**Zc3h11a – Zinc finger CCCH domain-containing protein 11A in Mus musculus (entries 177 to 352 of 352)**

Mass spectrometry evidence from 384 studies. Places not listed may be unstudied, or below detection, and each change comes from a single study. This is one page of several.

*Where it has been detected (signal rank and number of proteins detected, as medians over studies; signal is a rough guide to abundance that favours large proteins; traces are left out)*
• cardiac outflow tract | no. 3800 of 6200 (1 study)
• intestinal epithelial cells | no. 4200 of 7300 (1 study)
• gonadal white adipocytes | no. 4300 of 7600 (1 study)
• midbrain | no. 3500 of 5100 (1 study)
• cultured microglia | no. 4200 of 7000 (1 study)
• colon | no. 4700 of 8800 (3 studies, 4500 to 6300)
• stomach | no. 4400 of 7700 (3 studies, 4200 to 4500)
• splenic red pulp macrophages | no. 4100 of 6400 (1 study)
• cortical astrocytes | no. 4100 of 6500 (1 study)
• kidney tubules | no. 4000 of 6100 (2 studies, 3600 to 4400)
• pancreas | no. 4400 of 7400 (2 studies, 4300 to 4500)
• brain | no. 4500 of 7600 (6 studies, 1800 to 5300)
• cerebral cortex | no. 4300 of 6800 (3 studies, 3900 to 4700)
• subcutaneous white adipose tissue | no. 4300 of 6100 (1 study)
• gonadal adipose tissue | no. 4400 of 6400 (1 study)
• thalamus | no. 5400 of 8800 (1 study)
• thoracic aorta | no. 5400 of 7900 (1 study)
• visceral adipose tissue | no. 5900 of 8700 (1 study)
• subcutaneous adipose tissue | no. 5900 of 8700 (1 study)

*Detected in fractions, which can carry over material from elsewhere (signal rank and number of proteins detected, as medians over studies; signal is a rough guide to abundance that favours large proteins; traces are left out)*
• forebrain excitatory neurons, nucleus | no. 220 of 2100 (1 study)
• embryonic stem cells, chromatin | no. 410 of 3400 (6 studies, 110 to 630)
• liver, nucleus | no. 380 of 2800 (1 study)
• embryonic stem cells, nucleus | no. 510 of 4900 (2 studies, 370 to 650)
• pluripotent stem cells, chromatin | no. 600 of 5600 (1 study)
• early differentiated embryonic stem cells, chromatin | no. 540 of 4200 (1 study)
• C2C12 cells, nucleus | no. 650 of 5800 (1 study)
• embryonic stem cells, nuclear extract | no. 500 of 3200 (2 studies, 490 to 510)
• liver, pericentric heterochromatin | no. 430 of 2100 (1 study)
• brain, pericentric heterochromatin | no. 520 of 2800 (1 study)
• epiblast stem cells, chromatin | no. 630 of 4000 (1 study)
• iKras PDAC cells, RNA-bound proteins (OOPS interface) | no. 640 of 2200 (1 study)
• brain, nucleus | no. 770 of 3100 (1 study)
• stem cells, chromatin | no. 1100 of 4600 (1 study)
• bone marrow, membranes | no. 2200 of 8500 (1 study)

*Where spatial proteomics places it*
• nucleus | liver, RAW264.7 cells

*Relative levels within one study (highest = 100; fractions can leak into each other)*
• glomerular endothelial cells 100, mesangial cells 30, podocytes 23
• blastocyst 100, morula 43, 8-cell embryo 35, 4-cell embryo 28, down to late 2-cell embryo 21
• microglia 100, BV-2 cells 45, cultured microglia 15
• paw skin 100, dorsal spinal cord 34, sciatic nerve 25, dorsal root ganglion 24
• fractions of neural stem cells: nucleus 100, whole 31, cytosol 28

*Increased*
• anti-IgM + anti-CD40 + IL-4 (40 h) vs naive, in B cells purified from lymph nodes of adult C57BL/6 mice: 1.6× (n=3)
• anti-IgM + IL-4 (40 h) vs naive, in B cells purified from lymph nodes of adult C57BL/6 mice: 1.6× (n=3)
• blastocyst vs full-grown oocyte, in blastocysts from C57BL/6J female x PWK/PhJ male mice, cultured in vitro from 8-cell embryos vs full-grown oocytes of C57BL/6J female mice: quantified only in Blastocyst (n=2)
• NAE1 knockout vs wild type, in activated CD8+ T cells from mice: 5.6× (n=4)
• CYLD-deficient vs wild-type, day 4 of reprogramming, in mouse embryonic fibroblasts and early iPSC colonies during reprogramming with Yamanaka factors: 1.6× (n=3)
• 2iL to serum/LIF for 3 days vs 2iL, in mouse E14Tg2a embryonic stem cells: 1.6× (n=3)
• 6-AN/Cys@ZIF-8 (24 h) vs untreated, in mouse Hepa1-6 hepatoma cells: 1.5× (n=4)
• transfected Kdo2-lipid A (1 ng/mL, 24 h) vs untreated, in immortalized bone-marrow-derived macrophages from mice: 1.8× (n=3)
• Pam3CSK4 priming then transfected lipid IVa vs untreated, in immortalized bone-marrow-derived macrophages from mice: 1.6× (n=3)
• wild-type Citrobacter rodentium infection vs uninfected, in intestinal epithelial cells isolated from the colon of mice: 1.6× (n=2)
• low arginine vs normal arginine medium, both with GCN2iB, in mouse MBEC4 brain microvascular endothelial cells: 1.5× (n=3)
• osmotic stress (sucrose 450 mosm/L, 24 h) vs control medium, both mock transfected, in mouse embryonic fibroblast (MEF) cells: 3.5× (n=5)
• osmotic stress (sucrose 450 mosm/L, 24 h) vs control medium, both Bpgm knockdown, in mouse embryonic fibroblast (MEF) cells: 4× (n=5)
• valinomycin with oleic acid vs valinomycin alone, in mouse NIH-3T3 fibroblasts: 2.2× (n=3)
• siRNA knockdown vs negative control siRNA, in cultured NG2-positive pericytes from mouse skin: 1.7× (n=3)
• spared nerve injury vs sham surgery, 14 days after, in sciatic nerve of 4-week-old male mice: 1.5× (n=6)
• Mov10l1 conditional knockout vs littermate control, in testes of adult mice: 1.9× (n=5)

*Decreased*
• 4 weeks vs 1 week of age, in brain of C57BL/6J mice: 1.7× (n=9)
• diet-induced obesity (high-fat diet) vs normal chow control, in brown adipose tissue of adult male C57BL/6J mice: quantified only in chow control (n=6)
• NMDA-induced chemical LTD vs untreated, in primary cortical neurons cultured from E16.5 C57BL/6 mouse embryos: 1.4× (n=4)
• 120 h vs 0 h, in mouse embryonic stem cell-derived gastruloids: 1.6× (n=3)
• day 4 neutrophils vs day 0 progenitors, control cells, in neutrophils differentiated from mouse Hoxb8 cells for 4 days vs mouse Hoxb8 cell-derived progenitors, before differentiation: 2.4× (n=3)
• differentiated enterocyte-like state (Wnt inhibition with IWP-2) vs crypt-like state (Wnt stimulation with CHIR99021), in mini-gut organoids grown from mouse Lgr5+ intestinal stem cells in Matrigel: 1.7× (n=3)
• differentiated (Wnt inhibition, IWP-2) vs crypt-like (Wnt stimulation, CHIR99021), in mini-gut organoids grown in Matrigel from mouse Lgr5+ intestinal stem cells: 1.7× (n=3)
• 4 weeks vs 1 week of age, in kidney of C57BL/6J mice: 1.8× (n=10)
• valinomycin vs vehicle, in mouse NIH-3T3 fibroblasts: 2.3× (n=3)
• postnatal day 5 vs day 2, in oocytes isolated from mouse ovaries: 1.5× (n=6)
• postnatal day 10 vs day 5, in oocytes isolated from mouse ovaries: 1.7× (n=6)
• postnatal day 15 vs day 10, in oocytes isolated from mouse ovaries: quantified only in P10 (n=6)
• beta-cell Vps41 knockout vs floxed control, in pancreatic islets of female mice: 2× (n=3)

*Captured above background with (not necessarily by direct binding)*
• UV cross-linked vs non-cross-linked, R6/2 model, in RNA-bound peptides from brain cells of 12-week-old wild-type and R6/2 Huntington's disease model mice: quantified only in HD UV (n=5)
• anti-MYT1L pull-down vs IgG control, in wild-type mice, in immunoprecipitates from brain hemispheres of newborn (P0) mice: quantified only in WT MYT1L IP (n=3)
• anti-MYT1L pull-down vs IgG control, in heterozygous Myt1l mutant mice, in immunoprecipitates from brain hemispheres of newborn (P0) mice: quantified only in HET MYT1L IP (n=3)
• anti-MYT1L pull-down vs IgG control, in homozygous Myt1l mutant mice, in immunoprecipitates from brain hemispheres of newborn (P0) mice: quantified only in HOM MYT1L IP (n=3)
• FLAG-Eif4a2 isoform 1 pull-down vs empty FLAG vector, in anti-FLAG pull-downs from Eif4a2-knockout mouse embryonic stem cells: quantified only in Eif4a2 iso1 (n=3)
• anti-ARGLU1 pull-down vs IgG, both vehicle-treated, in RIME antibody pull-downs from mouse Neuro-2a cells: 12× (n=2)
• anti-ARGLU1 pull-down vs IgG, both dexamethasone-treated, in RIME antibody pull-downs from mouse Neuro-2a cells: 57× (n=2)
• wild-type SFPQ pull-down vs empty vector, in co-immunoprecipitations from mouse N2A cells expressing HA-tagged human SFPQ variants or empty vector: 4.3× (n=4)
• altSFPQ pull-down vs empty vector, in co-immunoprecipitations from mouse N2A cells expressing HA-tagged human SFPQ variants or empty vector: 3.2× (n=4)
• NLS-truncated SFPQ pull-down vs empty vector, in co-immunoprecipitations from mouse N2A cells expressing HA-tagged human SFPQ variants or empty vector: 3× (n=4)
• MCM2-TurboID pull-down vs control, in streptavidin pull-downs of biotinylated proteins from S-phase synchronized mouse NIH3T3 cells: 40× (n=2)
• POLE3-TurboID pull-down vs control, in streptavidin pull-downs of biotinylated proteins from S-phase synchronized mouse NIH3T3 cells: 47× (n=2)
• POLE4-TurboID pull-down vs control, in streptavidin pull-downs of biotinylated proteins from S-phase synchronized mouse NIH3T3 cells: 15× (n=2)
• poly(A:U) vs poly(U), in nucleic acid affinity pull-downs from lysates of mouse RAW 264.7 macrophages: 7100× (n=4)
• KLF5 antibody pull-down vs IgG control, in anti-KLF5 and control IgG immunoprecipitations from mouse trophoblast stem cells: quantified only in TSC KLF5 (n=3)

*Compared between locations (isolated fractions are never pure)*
• nuclear extract vs cytosolic fraction, in fractions of E14 mouse embryonic stem cells: 4.5× higher (n=2)
• kidney vs liver, ZT4, in Mus musculus nuclear extract: 2.1× lower (n=3)
• lung vs liver, ZT7, in Mus musculus nuclear extract: 2.8× lower (n=3)
• mesangial cells vs endothelial cells, in Mus musculus: 2.8× lower (n=5)
• nucleus vs whole cell input, in mouse neural stem cells: 3.3× higher (n=4)
• nucleus vs cytosol, in mouse neural stem cells: 3.4× higher (n=4)
• podocytes vs endothelial cells, in Mus musculus: 3.8× lower (n=5)
• outer nuclear layer vs photoreceptor segments, in control mice, in Mus musculus: 11× higher (n=6)

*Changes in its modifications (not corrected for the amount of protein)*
• S108 phosphorylation (Q6NZF1): JAK2 V617F vs wild-type JAK2, both untreated, in mouse Ba/F3 pro-B cells expressing JAK2: quantified only in V617F untreated (n=4)
• S108 phosphorylation (Q6NZF1): etoposide (0.5 µM, 4 h) vs untreated, in mouse embryonic stem cells grown in SILAC medium: 8.1× higher (n=2)
• S132 phosphorylation (UID49502): 0.1 Gy X-rays vs unirradiated, 4 h after irradiation, in mouse IB10 embryonic stem cells: 5× lower (n=6)
• S132 phosphorylation (UID49502): 1 Gy X-rays vs unirradiated, 4 h after irradiation, in mouse IB10 embryonic stem cells: 6× lower (n=6)
• S132 phosphorylation (Q6NZF1): day 3 vs day 1 after plating, wild-type Erk1, in mouse NIH3T3 cell clones stably expressing human Erk1: 3.4× lower (n=3)
• S132 phosphorylation (Q6NZF1): day 3 vs day 1 after plating, Erk1 R84H, in mouse NIH3T3 cell clones stably expressing human Erk1: 5.5× lower (n=3)
• S132 phosphorylation (Q6NZF1): BVD-523 vs no inhibitor, Erk1 R84S, day 3, in mouse NIH3T3 cell clones stably expressing human Erk1: 2.5× lower (n=3)
• S185 phosphorylation (Q6NZF1): day 3 vs day 1 after plating, wild-type Erk1, in mouse NIH3T3 cell clones stably expressing human Erk1: 3.3× lower (n=3)
• S185 phosphorylation (Q6NZF1): day 3 vs day 1 after plating, Erk1 R84H, in mouse NIH3T3 cell clones stably expressing human Erk1: 3.5× lower (n=3)
• S289 phosphorylation (Q6NZF1): BCNU and auranofin (2 h) vs untreated, both without insulin, in 3T3-L1 adipocytes differentiated in culture from fibroblasts: 3.2× higher (n=4)
• S289 phosphorylation (Q6NZF1): insulin stimulation vs no insulin, both untreated, in 3T3-L1 adipocytes differentiated in culture from fibroblasts: 7.7× higher (n=4)
• S289 phosphorylation (Q6NZF1): insulin (100 nM, 10 min) vs no insulin, in control cells, in mouse 3T3-L1 adipocytes differentiated in culture: 12× higher (n=6)
• S289 phosphorylation (Q6NZF1): insulin (100 nM, 10 min) vs no insulin, in chronic insulin-treated cells, in mouse 3T3-L1 adipocytes differentiated in culture: 3.4× higher (n=4)
• S289 phosphorylation (Q6NZF1): insulin (100 nM, 10 min) vs no insulin, in dexamethasone-treated cells, in mouse 3T3-L1 adipocytes differentiated in culture: 7.4× higher (n=4)
• S289 phosphorylation (Q6NZF1): insulin (100 nM, 10 min) vs no insulin, in TNF-treated cells, in mouse 3T3-L1 adipocytes differentiated in culture: 7.9× higher (n=4); this study has 4 more such comparisons
• S289 phosphorylation (Q6NZF1): EPO vs untreated, wild-type JAK2, in mouse Ba/F3 pro-B cells expressing JAK2: 2.2× higher (n=4)
• S289 phosphorylation (Q6NZF1): ruxolitinib and EPO vs EPO alone, wild-type JAK2, in mouse Ba/F3 pro-B cells expressing JAK2: 5.1× lower (n=4)
• S289 phosphorylation (Q6NZF1): quizartinib (24 h) vs untreated, in mouse Ba/F3 cells expressing FLT3-ITD with the insertion in the juxtamembrane domain: 2.2× lower (n=4)
• S289 phosphorylation (Q6NZF1): HBSS starvation (1 h) vs fed DMEM, in ULK1-re-expressing cells, in ULK1/ULK2 double knockout mouse embryonic fibroblasts: 2.1× lower (n=5)
• S289 phosphorylation (Q6NZF1): 4OHT induction of cRAF-ErT2 (2 h) vs non-induced, both with DMSO, in Erk1-knockout, Erk2-null mouse embryonic stem cells expressing analogue-sensitive Erk2 Q103A and inducible cRAF-ErT2: 4.9× higher (n=3)
• S289 phosphorylation (Q6NZF1): 1-NM-PP1 vs DMSO pretreatment, both with 4OHT induction, in Erk1-knockout, Erk2-null mouse embryonic stem cells expressing analogue-sensitive Erk2 Q103A and inducible cRAF-ErT2: 3× lower (n=3)
• S289 phosphorylation (UID49495): 0.1 Gy X-rays vs unirradiated, 24 h after irradiation, in mouse IB10 embryonic stem cells: 2.2× higher (n=6)
• S289 phosphorylation (Q6NZF1): enalapril and metoprolol vs saline, in sham-operated mice, in left ventricle tissue of adult mice: 2.9× lower (n=6)
• S289 phosphorylation (Q6NZF1): 32 °C vs 37 °C, both in 350 mOsm/l medium, in quiescent primary lung fibroblasts from mice, grown to confluence in culture: 1.9× lower (n=2)
• S289 phosphorylation (Q6NZF1): Fgfr2 lacking exon 18 vs full-length Fgfr2, in mouse NMuMG mammary epithelial cells stably expressing the indicated construct: 1.6× higher (n=4)
• S294 phosphorylation (Q6NZF1): 4OHT induction of cRAF-ErT2 (2 h) vs non-induced, both with DMSO, in Erk1-knockout, Erk2-null mouse embryonic stem cells expressing analogue-sensitive Erk2 Q103A and inducible cRAF-ErT2: 4× higher (n=3)
• S294 phosphorylation (Q6NZF1): 1-NM-PP1 vs DMSO pretreatment, both with 4OHT induction, in Erk1-knockout, Erk2-null mouse embryonic stem cells expressing analogue-sensitive Erk2 Q103A and inducible cRAF-ErT2: 3.1× lower (n=3)
• S312 phosphorylation (Q6NZF1): chronic insulin vs untreated, both insulin-stimulated, in mouse 3T3-L1 adipocytes differentiated in culture: 1.9× higher (n=4)
• S312 phosphorylation (Q6NZF1): day 3 vs day 1 after plating, Erk1 R84H, in mouse NIH3T3 cell clones stably expressing human Erk1: 2.2× lower (n=3)
• S521 phosphorylation (Q6NZF1): cisplatin (5 µM, 4 h) vs untreated, in mouse embryonic stem cells grown in SILAC medium: 2.1× higher (n=6)
• S677 phosphorylation (Q6NZF1): TNF vs untreated, both insulin-stimulated, in mouse 3T3-L1 adipocytes differentiated in culture: 2.2× higher (n=4)
• S677 phosphorylation (Q6NZF1): TNF vs untreated, both unstimulated, in mouse 3T3-L1 adipocytes differentiated in culture: 2.6× higher (n=4)
• S677 phosphorylation (Q6NZF1): quizartinib (24 h) vs untreated, in mouse Ba/F3 cells expressing FLT3-ITD with the insertion in the juxtamembrane domain: 2.1× lower (n=4)
• S730 phosphorylation (UID49494): 1 Gy X-rays vs unirradiated, 0.5 h after irradiation, in Xrcc5 (Ku80) knockout cells, in Xrcc5 (Ku80) knockout mouse IB10 embryonic stem cells: 2.6× higher (n=4)
• S740 phosphorylation (Q6NZF1): BCNU and auranofin (2 h) vs untreated, both without insulin, in 3T3-L1 adipocytes differentiated in culture from fibroblasts: 3.8× higher (n=4)
• S740 phosphorylation (Q6NZF1): insulin stimulation vs no insulin, both untreated, in 3T3-L1 adipocytes differentiated in culture from fibroblasts: 5.5× higher (n=4)
• S740 phosphorylation (Q6NZF1): LY2090314 (100 nM, 20 min) vs DMSO, in mouse 3T3-L1 adipocytes differentiated in culture: 2× higher (n=4)
• S740 phosphorylation (Q6NZF1): insulin (100 nM, 10 min) vs no insulin, in control cells, in mouse 3T3-L1 adipocytes differentiated in culture: 5.1× higher (n=6)
• S740 phosphorylation (Q6NZF1): insulin (100 nM, 10 min) vs no insulin, in chronic insulin-treated cells, in mouse 3T3-L1 adipocytes differentiated in culture: 3× higher (n=4)
• S740 phosphorylation (Q6NZF1): insulin (100 nM, 10 min) vs no insulin, in dexamethasone-treated cells, in mouse 3T3-L1 adipocytes differentiated in culture: 4.9× higher (n=4); this study has 4 more such comparisons
• S740 phosphorylation (Q6NZF1): JAK2 V617F vs wild-type JAK2, both untreated, in mouse Ba/F3 pro-B cells expressing JAK2: 9.6× higher (n=4)
• S740 phosphorylation (Q6NZF1): EPO vs untreated, wild-type JAK2, in mouse Ba/F3 pro-B cells expressing JAK2: 8.8× higher (n=4)
• S740 phosphorylation (Q6NZF1): ruxolitinib and EPO vs EPO alone, wild-type JAK2, in mouse Ba/F3 pro-B cells expressing JAK2: 8.1× lower (n=4)
• S740 phosphorylation (Q6NZF1): HBSS starvation (1 h) vs fed DMEM, in ULK1-re-expressing cells, in ULK1/ULK2 double knockout mouse embryonic fibroblasts: 2.7× lower (n=5)
• S740 phosphorylation (Q6NZF1): 4OHT induction of cRAF-ErT2 (2 h) vs non-induced, both with DMSO, in Erk1-knockout, Erk2-null mouse embryonic stem cells expressing analogue-sensitive Erk2 Q103A and inducible cRAF-ErT2: 3× higher (n=3)
• S740 phosphorylation (Q6NZF1): 1-NM-PP1 vs DMSO pretreatment, both with 4OHT induction, in Erk1-knockout, Erk2-null mouse embryonic stem cells expressing analogue-sensitive Erk2 Q103A and inducible cRAF-ErT2: 2.7× lower (n=3)
• S740 phosphorylation (UID120212): 0.1 Gy X-rays vs unirradiated, 24 h after irradiation, in mouse IB10 embryonic stem cells: 2.2× higher (n=6)
• S740 phosphorylation (Q6NZF1): enalapril and metoprolol vs saline, in sham-operated mice, in left ventricle tissue of adult mice: 3.1× lower (n=6)
• S740 phosphorylation (Q6NZF1): pilocarpine-induced status epilepticus vs mock treatment, both 4 h after, diazepam given to both, in hippocampus of adult male C57BL/6N mice: 1.7× higher (n=4)
• S740 phosphorylation (Q6NZF1): pilocarpine-induced status epilepticus vs mock treatment, both 24 h after, diazepam given to both, in hippocampus of adult male C57BL/6N mice: 1.3× higher (n=4)
• S740 phosphorylation (Q6NZF1): day 3 vs day 1 after plating, Erk1 R84H, in mouse NIH3T3 cell clones stably expressing human Erk1: 4.2× lower (n=3)
• S740 phosphorylation (Q6NZF1): BVD-523 vs no inhibitor, Erk1 R84S, day 3, in mouse NIH3T3 cell clones stably expressing human Erk1: 5.6× lower (n=3)
• S741 phosphorylation (Q6NZF1): insulin stimulation vs no insulin, both untreated, in 3T3-L1 adipocytes differentiated in culture from fibroblasts: quantified only in control insulin (n=4)
• S741 phosphorylation (Q6NZF1): insulin (100 nM, 10 min) vs no insulin, in dexamethasone-treated cells, in mouse 3T3-L1 adipocytes differentiated in culture: quantified only in dex insulin (n=4)
• S741 phosphorylation (Q6NZF1): JAK2 V617F vs wild-type JAK2, both untreated, in mouse Ba/F3 pro-B cells expressing JAK2: 5.7× higher (n=4)
• S741 phosphorylation (Q6NZF1): EPO vs untreated, wild-type JAK2, in mouse Ba/F3 pro-B cells expressing JAK2: 10× higher (n=4)
• S741 phosphorylation (Q6NZF1): ruxolitinib and EPO vs EPO alone, wild-type JAK2, in mouse Ba/F3 pro-B cells expressing JAK2: 11× lower (n=4)
• S741 phosphorylation (Q6NZF1): Ybx1 shRNA knockdown vs non-targeting shRNA, in mouse Ba/F3 pro-B cells expressing JAK2 V617F: 3× lower (n=4)
• S741 phosphorylation (Q6NZF1): 4OHT induction of cRAF-ErT2 (2 h) vs non-induced, both with DMSO, in Erk1-knockout, Erk2-null mouse embryonic stem cells expressing analogue-sensitive Erk2 Q103A and inducible cRAF-ErT2: 3.2× higher (n=3)
• S741 phosphorylation (Q6NZF1): 1-NM-PP1 vs DMSO pretreatment, both with 4OHT induction, in Erk1-knockout, Erk2-null mouse embryonic stem cells expressing analogue-sensitive Erk2 Q103A and inducible cRAF-ErT2: 3× lower (n=3)
• S741 phosphorylation (Q6NZF1): 450 mOsm/l medium vs 350 mOsm/l control, both at 37 °C, in quiescent primary lung fibroblasts from mice, grown to confluence in culture: 1.5× higher (n=2)
• S743 phosphorylation (Q6NZF1): BCNU and auranofin (2 h) vs untreated, both without insulin, in 3T3-L1 adipocytes differentiated in culture from fibroblasts: 3.6× higher (n=4)
• S743 phosphorylation (Q6NZF1): insulin stimulation vs no insulin, both untreated, in 3T3-L1 adipocytes differentiated in culture from fibroblasts: 5.8× higher (n=4)
• S743 phosphorylation (Q6NZF1): LY2090314 (100 nM, 20 min) vs DMSO, in mouse 3T3-L1 adipocytes differentiated in culture: 1.8× higher (n=4)
• S743 phosphorylation (Q6NZF1): insulin (100 nM, 10 min) vs no insulin, in antimycin A-treated cells, in mouse 3T3-L1 adipocytes differentiated in culture: 2× higher (n=4)
• S743 phosphorylation (Q6NZF1): JAK2 V617F vs wild-type JAK2, both untreated, in mouse Ba/F3 pro-B cells expressing JAK2: 42× higher (n=4)
• S743 phosphorylation (Q6NZF1): EPO vs untreated, wild-type JAK2, in mouse Ba/F3 pro-B cells expressing JAK2: 36× higher (n=4)
• S743 phosphorylation (Q6NZF1): ruxolitinib and EPO vs EPO alone, wild-type JAK2, in mouse Ba/F3 pro-B cells expressing JAK2: 39× lower (n=4)
• S743 phosphorylation (Q6NZF1): Ybx1 shRNA knockdown vs non-targeting shRNA, in mouse Ba/F3 pro-B cells expressing JAK2 V617F: 7.5× higher (n=4)
• S743 phosphorylation (Q6NZF1): quizartinib (24 h) vs untreated, in mouse Ba/F3 cells expressing FLT3-ITD with the insertion in the juxtamembrane domain: 2.6× lower (n=4)
• S743 phosphorylation (Q6NZF1): HBSS starvation (1 h) vs fed DMEM, in ULK1-re-expressing cells, in ULK1/ULK2 double knockout mouse embryonic fibroblasts: 3.4× lower (n=5)
• S743 phosphorylation (Q6NZF1): 4OHT induction of cRAF-ErT2 (2 h) vs non-induced, both with DMSO, in Erk1-knockout, Erk2-null mouse embryonic stem cells expressing analogue-sensitive Erk2 Q103A and inducible cRAF-ErT2: 3.4× higher (n=3)
• S743 phosphorylation (Q6NZF1): 1-NM-PP1 vs DMSO pretreatment, both with 4OHT induction, in Erk1-knockout, Erk2-null mouse embryonic stem cells expressing analogue-sensitive Erk2 Q103A and inducible cRAF-ErT2: 3.1× lower (n=3)
• S743 phosphorylation (Q6NZF1): enalapril and metoprolol vs saline, in sham-operated mice, in left ventricle tissue of adult mice: 2.1× lower (n=6)
• S743 phosphorylation (Q6NZF1): 450 mOsm/l medium vs 350 mOsm/l control, both at 37 °C, in quiescent primary lung fibroblasts from mice, grown to confluence in culture: 1.4× higher (n=2)
• S750 phosphorylation (Q6NZF1): 4OHT induction of cRAF-ErT2 (2 h) vs non-induced, both with DMSO, in Erk1-knockout, Erk2-null mouse embryonic stem cells expressing analogue-sensitive Erk2 Q103A and inducible cRAF-ErT2: 2.5× higher (n=3)
• S750 phosphorylation (Q6NZF1): 1-NM-PP1 vs DMSO pretreatment, both with 4OHT induction, in Erk1-knockout, Erk2-null mouse embryonic stem cells expressing analogue-sensitive Erk2 Q103A and inducible cRAF-ErT2: 2.5× lower (n=3)
• S750 phosphorylation (Q6NZF1): pilocarpine-induced status epilepticus vs mock treatment, both 4 h after, diazepam given to both, in hippocampus of adult male C57BL/6N mice: 2.4× higher (n=4)
• S750 phosphorylation (Q6NZF1): pilocarpine-induced status epilepticus vs mock treatment, both 24 h after, diazepam given to both, in hippocampus of adult male C57BL/6N mice: 1.8× higher (n=4)
• S750 phosphorylation (Q6NZF1): 450 mOsm/l medium vs 350 mOsm/l control, both at 37 °C, in quiescent primary lung fibroblasts from mice, grown to confluence in culture: 1.6× higher (n=2)
• T744 phosphorylation (Q6NZF1): quizartinib (24 h) vs untreated, in mouse Ba/F3 cells expressing FLT3-ITD with the insertion in the juxtamembrane domain: 4× lower (n=4)
• T744 phosphorylation (Q6NZF1): 4OHT induction of cRAF-ErT2 (2 h) vs non-induced, both with DMSO, in Erk1-knockout, Erk2-null mouse embryonic stem cells expressing analogue-sensitive Erk2 Q103A and inducible cRAF-ErT2: 3.6× higher (n=3)
• T744 phosphorylation (Q6NZF1): 1-NM-PP1 vs DMSO pretreatment, both with 4OHT induction, in Erk1-knockout, Erk2-null mouse embryonic stem cells expressing analogue-sensitive Erk2 Q103A and inducible cRAF-ErT2: 3.2× lower (n=3)